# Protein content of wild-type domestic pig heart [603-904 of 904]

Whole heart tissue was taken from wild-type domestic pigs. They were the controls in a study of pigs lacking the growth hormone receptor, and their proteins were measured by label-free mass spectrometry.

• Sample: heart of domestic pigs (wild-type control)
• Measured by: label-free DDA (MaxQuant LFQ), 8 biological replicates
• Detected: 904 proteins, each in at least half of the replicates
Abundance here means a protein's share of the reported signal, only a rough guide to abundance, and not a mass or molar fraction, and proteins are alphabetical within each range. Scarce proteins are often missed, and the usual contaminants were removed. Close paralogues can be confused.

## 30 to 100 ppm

| id | name |
| --- | --- |
| CKB | Creatine kinase B-type |
| CLU | Clusterin |
| DHDH | Trans-1,2-dihydrobenzene-1,2-diol dehydrogenase |
| GPX4 | Phospholipid hydroperoxide glutathione peroxidase |
| GSTO1 | Glutathione S-transferase omega-1 |
| MAOB | Amine oxidase [flavin-containing] B |
| MGST1 | Microsomal glutathione S-transferase 1 |
| NP_001093658.1 | calpain-2 catalytic subunit |
| NP_001107759.1 | beta-sarcoglycan |
| NP_001116568.1 | hsp90 co-chaperone Cdc37 |
| NP_001157475.1 | coagulation factor IX |
| NP_001230148.1 | protein Niban |
| NP_001230274.1 | 60S ribosomal protein L13 |
| NP_001230490.1 | NHL repeat-containing protein 2 |
| NP_001231759.1 | putative transferase CAF17, mitochondrial |
| NP_001254763.1 | protein disulfide-isomerase A4 precursor |
| PAFAH1B1 | Platelet-activating factor acetylhydrolase IB subunit alpha |
| RAB11A | Ras-related protein Rab-11A |
| RPLP0 | Large ribosomal subunit protein uL10 |
| RPS18 | Small ribosomal subunit protein uS13 |
| RTCB | RNA-splicing ligase RtcB homolog |
| TFAM | Transcription factor A, mitochondrial |
| TXN | Thioredoxin |
| XP_001926739.2 | ras-related protein Rab-2A |
| XP_001927122.3 | adipocyte plasma membrane-associated protein |
| XP_001929155.3 | GMP reductase 1 isoform X2 |
| XP_003126645.3 | tubulin alpha-8 chain |
| XP_003357777.1 | cytoplasmic aconitate hydratase |
| XP_003359596.1 | kelch-like protein 41 |
| XP_003481579.1 | hsc70-interacting protein |
| XP_003484071.1 | calumenin isoform X1 |
| XP_005656108.2 | hydroxymethylglutaryl-CoA lyase, mitochondrial isoform X3 |
| XP_005657073.1 | unconventional myosin-Ic isoform X6 |
| XP_005659919.2 | 60S ribosomal protein L4 |
| XP_005660499.1 | 60S ribosomal protein L12 |
| XP_005661711.1 | heat shock 70 kDa protein 4 |
| XP_005662039.1 | protein ABHD11 isoform X1 |
| XP_005663867.1 | thiosulfate sulfurtransferase isoform X2 |
| XP_013852265.1 | microsomal glutathione S-transferase 3 isoform X1 |
| XP_020921119.1 | gamma-sarcoglycan isoform X7 |
| XP_020922253.1 | collagen alpha-1(XV) chain |
| XP_020926795.1 | 60S ribosomal protein L7a |
| XP_020928765.1 | ATPase family AAA domain-containing protein 1 isoform X1 |
| XP_020936412.1 | rab GDP dissociation inhibitor alpha isoform X2 |
| XP_020938530.1 | EH domain-containing protein 1 |
| XP_020938562.1 | reticulon-3 |
| XP_020938970.1 | alpha-parvin |
| XP_020940687.1 | 40S ribosomal protein S14 |
| XP_020942455.1 | 40S ribosomal protein S2 |
| XP_020942490.1 | hydroxyacylglutathione hydrolase, mitochondrial isoform X8 |
| XP_020943521.1 | 14-3-3 protein theta |
| XP_020949289.1 | acyl-CoA synthetase family member 3, mitochondrial isoform X3 |
| XP_020949539.1 | peptidyl-prolyl cis-trans isomerase B |
| XP_020950008.1 | heterogeneous nuclear ribonucleoprotein L |
| XP_020951248.1 | chloride intracellular channel protein 4 |
| XP_020951557.1 | splicing factor, proline- and glutamine-rich isoform X2 |
| XP_020951792.1 | myosin regulatory light chain 12B |
| XP_020953154.1 | guanine nucleotide-binding protein G(I)/G(S)/G(T) subunit beta-1 |
| XP_020954121.1 | chloride intracellular channel protein 1 |
| XP_020957795.1 | isobutyryl-CoA dehydrogenase, mitochondrial isoform X3 |

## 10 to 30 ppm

| gene or accession | name |
| --- | --- |
| ACP1 | Low molecular weight phosphotyrosine protein phosphatase |
| ADSS1 | Adenylosuccinate synthetase isozyme 1 |
| ANKRD1 | Ankyrin repeat domain-containing protein 1 |
| CAPN1 | Calpain-1 catalytic subunit |
| CDC42 | Cell division control protein 42 homolog |
| DSTN | Destrin |
| EEF1B | Elongation factor 1-beta |
| EIF1B | Eukaryotic translation initiation factor 1b |
| F2 | Prothrombin |
| GLRX | Glutaredoxin-1 |
| IMPA1 | Inositol monophosphatase 1 |
| MT-ND1 | NADH-ubiquinone oxidoreductase chain 1 |
| NP_001106688.1 | 60S ribosomal protein L7 |
| NP_001107756.1 | 60S ribosomal protein L5 |
| NP_001108627.1 | glutathione peroxidase 3 precursor |
| NP_001116644.1 | glycogen phosphorylase, liver form |
| NP_001123430.1 | antithrombin-III precursor |
| NP_001127815.1 | actin-related protein 3 |
| NP_001138398.2 | proteasome subunit beta type-6 |
| NP_001139772.1 | fascin |
| NP_001177098.1 | 4-hydroxy-2-oxoglutarate aldolase, mitochondrial |
| NP_001230874.1 | heat shock protein 75 kDa, mitochondrial |
| NP_001231109.1 | T-complex protein 1 subunit gamma |
| NP_001231141.1 | gap junction alpha-1 protein |
| NP_001231282.1 | proteasome subunit beta type-1 |
| NP_001231289.1 | smoothelin |
| NP_001231318.1 | saccharopine dehydrogenase-like oxidoreductase |
| NP_001231372.1 | NSFL1 cofactor p47 |
| NP_001231384.1 | proteasome subunit beta type-4 |
| NP_001231397.1 | proteasome subunit alpha type-4 |
| NP_001231937.1 | 26S protease regulatory subunit 7 |
| NP_001302675.1 | carbonyl reductase |
| NP_999504.1 | dnaJ homolog subfamily A member 4 |
| PPP2CA | Serine/threonine-protein phosphatase 2A catalytic subunit alpha isoform |
| PPP2R2A | Serine/threonine-protein phosphatase 2A 55 kDa regulatory subunit B alpha isoform |
| PREP | Prolyl endopeptidase |
| RAB1B/RAB1A | Ras-related protein Rab-1B |
| RPL10 | Large ribosomal subunit protein uL16 |
| RPL14 | Large ribosomal subunit protein eL14 |
| RPL22 | Large ribosomal subunit protein eL22 |
| RPL23 | Large ribosomal subunit protein uL14 |
| RPL27 | Large ribosomal subunit protein eL27 |
| RPL32 | Large ribosomal subunit protein eL32 |
| RPN1 | Dolichyl-diphosphooligosaccharide--protein glycosyltransferase subunit 1 |
| RPN2 | Dolichyl-diphosphooligosaccharide--protein glycosyltransferase subunit 2 |
| RPS16 | Small ribosomal subunit protein uS9 |
| RPS17 | Small ribosomal subunit protein eS17 |
| RPS20 | Small ribosomal subunit protein uS10 |
| RPS21 | Small ribosomal subunit protein eS21 |
| RPS26 | Small ribosomal subunit protein eS26 |
| RPS28 | Small ribosomal subunit protein eS28 |
| SAR1B | Small COPII coat GTPase SAR1B |
| SLC25A6 | ADP/ATP translocase 3 |
| VTN | Vitronectin |
| XP_001924480.2 | proteasome subunit beta type-5 |
| XP_001925819.3 | ubiquitin carboxyl-terminal hydrolase 5 isoform X3 |
| XP_001927837.1 | annexin A7 isoform X2 |
| XP_001927901.1 | UV excision repair protein RAD23 homolog B |
| XP_001928025.1 | proteasome subunit alpha type-3 |
| XP_001929062.1 | fibulin-5 isoform X3 |
| XP_003122256.1 | endonuclease G, mitochondrial |
| XP_003123013.1 | proteasome subunit alpha type-1 |
| XP_003123372.1 |  |
| XP_003124519.2 | 3-methyl-2-oxobutanoate dehydrogenase |
| XP_003124794.2 | elongin-B |
| XP_003126064.4 | mitochondrial import receptor subunit TOM22 homolog |
| XP_003127009.2 | protein NDRG4 isoform X7 |
| XP_003127042.1 | dnaJ homolog subfamily A member 2 |
| XP_003127982.1 | plasminogen activator inhibitor 1 RNA-binding protein isoform X4 |
| XP_003128108.1 | 40S ribosomal protein S8 |
| XP_003129789.1 | dipeptidyl peptidase 1 isoform X1 |
| XP_003129968.1 | 40S ribosomal protein S25 |
| XP_003130289.1 | mitochondrial-processing peptidase subunit beta |
| XP_003131241.1 | galactokinase |
| XP_003131408.3 | dual specificity protein phosphatase 3 |
| XP_003131429.1 | cytochrome c oxidase assembly factor 3 homolog, mitochondrial |
| XP_003131576.3 | importin subunit beta-1 |
| XP_003131896.1 | tax1-binding protein 3 |
| XP_003134774.1 | leiomodin-2 |
| XP_003354038.1 | mitochondrial import inner membrane translocase subunit Tim13 |
| XP_003356041.2 | transmembrane protein 143 isoform X1 |
| XP_003356046.1 | ras-related protein R-Ras |
| XP_003356440.1 | desmoglein-2 |
| XP_003357800.1 | ras-related protein Rab-18 isoform X1 |
| XP_003358222.2 | polymerase delta-interacting protein 2 |
| XP_003480866.3 | ATP-dependent Clp protease proteolytic subunit, mitochondrial |
| XP_003481157.2 | glycerol-3-phosphate phosphatase |
| XP_003481553.2 | lipoamide acyltransferase component of branched-chain alpha-keto acid dehydrogenase complex, mitochondrial isoform X2 |
| XP_003481921.1 | 40S ribosomal protein S19 isoform X2 |
| XP_003482544.2 | 60S ribosomal protein L27a |
| XP_003483226.1 | mitochondrial carnitine/acylcarnitine carrier protein |
| XP_005655861.2 | programmed cell death protein 5 |
| XP_005660807.1 | peptidyl-prolyl cis-trans isomerase FKBP2 isoform X2 |
| XP_005661680.1 | histidine triad nucleotide-binding protein 1 |
| XP_005662376.1 | LIM and senescent cell antigen-like-containing domain protein 1 isoform X2 |
| XP_005663322.1 | nestin |
| XP_005663912.1 | heterogeneous nuclear ribonucleoprotein A1 isoform X2 |
| XP_005666819.2 | general vesicular transport factor p115 |
| XP_005668813.2 | band 3 anion transport protein isoform X1 |
| XP_005669508.1 | tetranectin |
| XP_005672820.1 | mitochondrial antiviral-signaling protein isoform X1 |
| XP_013833856.2 | serpin A3-5 |
| XP_013834051.1 | 60S ribosomal protein L9 isoform X1 |
| XP_013834901.1 | thy-1 membrane glycoprotein isoform X1 |
| XP_013835617.1 | glyoxalase domain-containing protein 4 |
| XP_013839887.1 | isocitrate dehydrogenase |
| XP_013844819.1 | 3-hydroxybutyrate dehydrogenase type 2 |
| XP_013849177.1 | protein NipSnap homolog 3A-like isoform X2 |
| XP_013854647.1 | polyadenylate-binding protein 4 isoform X11 |
| XP_013854793.2 | dnaJ homolog subfamily B member 4 isoform X1 |
| XP_020919438.1 | ATP-dependent RNA helicase A isoform X1 |
| XP_020920464.1 | kinesin-1 heavy chain |
| XP_020921804.1 | AP-2 complex subunit beta isoform X2 |
| XP_020922060.1 | L-xylulose reductase |
| XP_020922114.1 | 39S ribosomal protein L12, mitochondrial isoform X2 |
| XP_020923160.1 | flotillin-2 isoform X5 |
| XP_020923424.1 | delta-aminolevulinic acid dehydratase |
| XP_020923522.1 | myosin-10 |
| XP_020923847.1 | transketolase isoform X1 |
| XP_020923940.1 | erythrocyte band 7 integral membrane protein |
| XP_020924179.1 | inhibitor of carbonic anhydrase isoform X1 |
| XP_020924419.1 | dystroglycan |
| XP_020925065.1 | acyl-CoA dehydrogenase family member 9, mitochondrial isoform X2 |
| XP_020925095.1 | ras-related protein Rab-7a isoform X1 |
| XP_020925479.1 | kynurenine--oxoglutarate transaminase 1 isoform X6 |
| XP_020926052.1 | mycophenolic acid acyl-glucuronide esterase, mitochondrial isoform X2 |
| XP_020926990.1 | collagen alpha-6(VI) chain |
| XP_020927281.1 | programmed cell death 6-interacting protein isoform X2 |
| XP_020927658.1 | ornithine aminotransferase, mitochondrial isoform X2 |
| XP_020928151.1 | myopalladin isoform X1 |
| XP_020928443.1 | armadillo repeat protein deleted in velo-cardio-facial syndrome isoform X7 |
| XP_020929498.1 | acyl-CoA dehydrogenase family member 10 isoform X7 |
| XP_020930257.1 | septin-2 isoform X2 |
| XP_020930619.1 | nucleolin isoform X2 |
| XP_020930797.1 | heterogeneous nuclear ribonucleoprotein A3 isoform X5 |
| XP_020931811.1 | obg-like ATPase 1 |
| XP_020933972.1 | ankyrin-1 |
| XP_020934289.1 | septin-7 isoform X6 |
| XP_020934430.1 | heterogeneous nuclear ribonucleoprotein M isoform X12 |
| XP_020934833.1 | caldesmon isoform X10 |
| XP_020938823.1 | very-long-chain 3-oxoacyl-CoA reductase isoform X1 |
| XP_020939457.1 | interleukin enhancer-binding factor 3 isoform X4 |
| XP_020942213.1 | 40S ribosomal protein S15a isoform X2 |
| XP_020943073.1 | NFU1 iron-sulfur cluster scaffold homolog, mitochondrial isoform X3 |
| XP_020943481.1 | ATP-dependent RNA helicase DDX1 |
| XP_020943985.1 | sodium/calcium exchanger 1 isoform X10 |
| XP_020944217.1 | ethylmalonyl-CoA decarboxylase isoform X1 |
| XP_020944244.1 | 60S ribosomal protein L30 isoform X1 |
| XP_020945718.1 | glutathione S-transferase Mu 1-like isoform X2 |
| XP_020946209.1 | collagen alpha-1(XIV) chain isoform X4 |
| XP_020946577.1 | glycerol-3-phosphate dehydrogenase |
| XP_020946757.1 | sulfite oxidase, mitochondrial isoform X2 |
| XP_020947146.1 | probable ATP-dependent RNA helicase DDX17, partial |
| XP_020947160.1 | myristoylated alanine-rich C-kinase substrate |
| XP_020947456.1 | ras-related protein Rab-5B |
| XP_020947462.1 | nascent polypeptide-associated complex subunit alpha isoform X1 |
| XP_020947723.1 | dynamin-1-like protein isoform X8 |
| XP_020949263.1 | quinone oxidoreductase isoform X1 |
| XP_020949905.1 | vacuolar protein sorting-associated protein 35 |
| XP_020949932.1 | nucleoside diphosphate-linked moiety X motif 19 |
| XP_020950359.1 | 60S ribosomal protein L18 |
| XP_020950364.1 | 17-beta-hydroxysteroid dehydrogenase 14 |
| XP_020950448.1 | myosin-14 isoform X6 |
| XP_020950648.1 | retinol dehydrogenase 13 |
| XP_020950929.1 | vesicle-associated membrane protein 3 |
| XP_020951648.1 | cytosolic 5-nucleotidase 1A |
| XP_020951665.1 | adenylyl cyclase-associated protein 1 isoform X3 |
| XP_020951683.1 | AFG3-like protein 2 |
| XP_020951913.1 | dystrobrevin alpha isoform X11 |
| XP_020952020.1 | cAMP-dependent protein kinase catalytic subunit beta isoform X1 |
| XP_020953924.1 | heterogeneous nuclear ribonucleoproteins C1/C2 isoform X4 |
| XP_020954119.1 | N(G),N(G)-dimethylarginine dimethylaminohydrolase 2 |
| XP_020954784.1 | pyruvate kinase PKM isoform X8 |
| XP_020955330.1 | serpin A3-8 |
| XP_020955779.1 | tubulin beta-2A chain |
| XP_020957165.1 | ATP synthase subunit s, mitochondrial isoform X4 |
| XP_020957696.1 | basic leucine zipper and W2 domain-containing protein 2 isoform X1 |
| XP_020957715.1 | NLR family member X1 isoform X1 |

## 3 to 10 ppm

| id | name |
| --- | --- |
| APOC3 | Apolipoprotein C-III |
| COPS4 | COP9 signalosome complex subunit 4 |
| DCTN2 | Dynactin subunit 2 |
| EIF2S1 | Eukaryotic translation initiation factor 2 subunit 1 |
| GALM | Galactose mutarotase |
| LMCD1 | LIM and cysteine-rich domains protein 1 |
| MMUT | Methylmalonyl-CoA mutase, mitochondrial |
| MTX1 | Metaxin-1 |
| NP_001041537.1 | ADP-ribosylation factor 4 |
| NP_001153064.1 | cytochrome b5 type B |
| NP_001230627.1 | 1,2-dihydroxy-3-keto-5-methylthiopentene dioxygenase |
| NP_001230825.1 | glutaredoxin-3 |
| NP_001230997.1 | 60S ribosomal protein L13a isoform 1 |
| NP_001231313.1 | alpha-soluble NSF attachment protein |
| NP_001231584.1 | mesencephalic astrocyte-derived neurotrophic factor precursor |
| PSME2 | Proteasome activator complex subunit 2 |
| SAR1A | Small COPII coat GTPase SAR1A |
| TFRC | Transferrin receptor protein 1 |
| XP_001924678.3 | hepatoma-derived growth factor isoform X2 |
| XP_001926746.1 | transmembrane emp24 domain-containing protein 10 |
| XP_001926763.1 | epimerase family protein SDR39U1 isoform X3 |
| XP_001928995.1 | astrocytic phosphoprotein PEA-15 |
| XP_001929620.1 | heat shock protein beta-8 |
| XP_003121938.1 | 40S ribosomal protein S6 isoform X1 |
| XP_003122952.1 | protein lin-7 homolog C |
| XP_003123949.1 | isochorismatase domain-containing protein 1 |
| XP_003125227.2 | protein phosphatase 1B |
| XP_003128181.1 | 40S ribosomal protein S5 |
| XP_003131925.1 | thioredoxin domain-containing protein 17 |
| XP_003354674.1 | dnaJ homolog subfamily A member 3, mitochondrial isoform X2 |
| XP_003360255.2 | proteasome subunit alpha type-2 |
| XP_003481678.1 | SPRY domain-containing protein 4 |
| XP_003483683.2 | glutathione reductase, mitochondrial |
| XP_005660730.1 | barrier-to-autointegration factor |
| XP_005660930.1 | plasma protease C1 inhibitor isoform X1 |
| XP_005670074.1 | fragile X mental retardation syndrome-related protein 1 isoform X3 |
| XP_005673553.1 | peroxiredoxin-4 isoform X2 |
| XP_013839642.1 | 26S proteasome non-ATPase regulatory subunit 14 |
| XP_013850661.1 | transcriptional activator protein Pur-alpha |
| XP_013851496.2 | dysferlin |
| XP_020924121.1 | 60S ribosomal protein L15 isoform X1 |
| XP_020925039.1 | transmembrane protein 43 |
| XP_020927169.1 | ATP-dependent 6-phosphofructokinase, liver type |
| XP_020927726.1 | protein SET isoform X3 |
| XP_020928637.1 | CAP-Gly domain-containing linker protein 1 isoform X13 |
| XP_020928809.1 | catechol O-methyltransferase domain-containing protein 1 |
| XP_020930230.1 | erlin-2 isoform X2 |
| XP_020930480.1 | D-2-hydroxyglutarate dehydrogenase, mitochondrial |
| XP_020932070.1 | lanC-like protein 1 isoform X2 |
| XP_020934302.1 | calcium/calmodulin-dependent protein kinase type II subunit beta isoform X8 |
| XP_020934689.1 | extended synaptotagmin-2 isoform X3 |
| XP_020935071.1 | RNA-binding motif protein, X chromosome isoform X1 |
| XP_020938897.1 | transitional endoplasmic reticulum ATPase isoform X1 |
| XP_020943143.1 | exportin-1 isoform X1 |
| XP_020943289.1 | protein arginine methyltransferase NDUFAF7, mitochondrial isoform X1 |
| XP_020944849.1 | elongin-C |
| XP_020947945.1 | sulfide:quinone oxidoreductase, mitochondrial isoform X1 |
| XP_020949447.1 | pyruvate dehydrogenase phosphatase regulatory subunit, mitochondrial isoform X1 |
| XP_020950538.1 | 40S ribosomal protein S9 |
| XP_020951713.1 | vesicle-associated membrane protein-associated protein A isoform X2 |
| XP_020951826.1 | small nuclear ribonucleoprotein Sm D1 isoform X2 |
| XP_020952711.1 | glycine cleavage system H protein, mitochondrial |
| XP_020953293.1 | heterochromatin protein 1-binding protein 3 isoform X2 |
| XP_020956182.1 | extracellular superoxide dismutase |